== Proximity partners of C-terminally BioID2-tagged MAP4K4 in human HEK-293T cells ==

MAP4K4 is a serine/threonine kinase of the germinal-centre kinase family that promotes cell migration and invasion, notably in medulloblastoma. Human HEK-293T cells were transiently transfected with MAP4K4 carrying the BioID2 biotin ligase on its C-terminus, behind a long flexible linker, and given biotin so that proteins close to the fusion were biotinylated. Biotinylated proteins were captured on streptavidin beads and compared with pull-downs from cells expressing BioID2 alone. Proteins enriched over the ligase-alone control are candidate neighbours or interactors of MAP4K4.

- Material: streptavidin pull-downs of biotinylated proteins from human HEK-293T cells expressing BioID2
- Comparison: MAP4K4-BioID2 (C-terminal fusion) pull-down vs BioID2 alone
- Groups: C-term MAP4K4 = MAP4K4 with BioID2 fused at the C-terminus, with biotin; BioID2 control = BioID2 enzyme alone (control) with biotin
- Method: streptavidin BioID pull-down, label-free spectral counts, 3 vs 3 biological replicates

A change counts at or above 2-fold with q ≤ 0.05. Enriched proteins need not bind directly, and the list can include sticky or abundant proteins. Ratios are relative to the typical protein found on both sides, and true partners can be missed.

Of 1645 proteins tested, 42 were enriched.

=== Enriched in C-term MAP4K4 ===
gene	protein_id	protein	fold
STRN	O43815	Striatin	46x
MAP4K4	O95819	Mitogen-activated protein kinase kinase kinase kinase 4	32x
STRIP1	Q5VSL9	Striatin-interacting protein 1	23x
STRN3	Q13033	Striatin-3	15x
MOB4	Q9Y3A3	MOB-like protein phocein	15x
GRSF1	Q12849	G-rich sequence factor 1	10x
LACTB	P83111	Serine beta-lactamase-like protein LACTB, mitochondrial	8.9x
RBM34	P42696	RNA-binding protein 34	8.4x
DDX18	Q9NVP1	ATP-dependent RNA helicase DDX18	8.4x
SLMAP	Q14BN4	Sarcolemmal membrane-associated protein	7.6x
TANC2	Q9HCD6	Protein TANC2	7.4x
TRIM27	P14373	Zinc finger protein RFP	6.6x
RBM28	Q9NW13	RNA-binding protein 28	6x
MRPL11	Q9Y3B7	Large ribosomal subunit protein uL11m	5.8x
NKRF	O15226	NF-kappa-B-repressing factor	5.7x
PRPF19	Q9UMS4	Pre-mRNA-processing factor 19	5.5x
RPL21	P46778	Large ribosomal subunit protein eL21	4.8x
BCAS2	O75934	Pre-mRNA-splicing factor SPF27	4.8x
PPP2R1A	P30153	Serine/threonine-protein phosphatase 2A 65 kDa regulatory subunit A alpha isoform	4.5x
CSNK2A1/CSNK2A3	P68400	Casein kinase II subunit alpha	3.9x
RPL15	P61313	Large ribosomal subunit protein eL15	3.8x
CEP131	Q9UPN4	Centrosomal protein of 131 kDa	3.7x
CDC5L	Q99459	Cell division cycle 5-like protein	3.6x
RPL27	P61353	Large ribosomal subunit protein eL27	3.3x
RPL10A	P62906	Large ribosomal subunit protein uL1	3x
RPL13A	P40429	Large ribosomal subunit protein uL13	3x
RPL18	Q07020	Large ribosomal subunit protein eL18	2.9x
RPL4	P36578	Large ribosomal subunit protein uL4	2.8x
RPL18A	Q02543	Large ribosomal subunit protein eL20	2.7x
RPL3	P39023	Large ribosomal subunit protein uL3	2.7x
DDX21	Q9NR30	Nucleolar RNA helicase 2	2.7x
RPL10	P27635	Large ribosomal subunit protein uL16	2.5x
RPL8	P62917	Large ribosomal subunit protein uL2	2.4x
RPLP2	P05387	Large ribosomal subunit protein P2	2.4x
RPL7A	P62424	Large ribosomal subunit protein eL8	2.2x
RPL7	P18124	Large ribosomal subunit protein uL30	2.1x
RPLP0	P05388	Large ribosomal subunit protein uL10	2.1x
RPS8	P62241	Small ribosomal subunit protein eS8	2.1x
RPL6	Q02878	Large ribosomal subunit protein eL6	2x

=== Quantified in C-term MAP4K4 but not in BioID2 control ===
gene_name	protein_id	description	replicates_detected
STRN4	Q9NRL3	Striatin-4	3/3
UACA	Q9BZF9	Uveal autoantigen with coiled-coil domains and ankyrin repeats	3/3
NMNAT1	Q9HAN9	Nicotinamide/nicotinic acid mononucleotide adenylyltransferase 1	3/3

Among the most enriched proteins, alongside the bait itself, are core members of the STRIPAK complex: striatin, STRN3, STRIP1 and MOB4, with STRN4 detected only with the bait. SLMAP, another STRIPAK member, the PP2A scaffold subunit PPP2R1A and casein kinase 2 alpha are also enriched. This fits MAP4K4 associating with STRIPAK, the striatin-organised PP2A assembly. Several ribosomal proteins are only modestly enriched. They, like the nucleolar RNA-binding proteins also present, are frequent BioID background and may reflect labelling during synthesis of the overexpressed fusion rather than specific partners.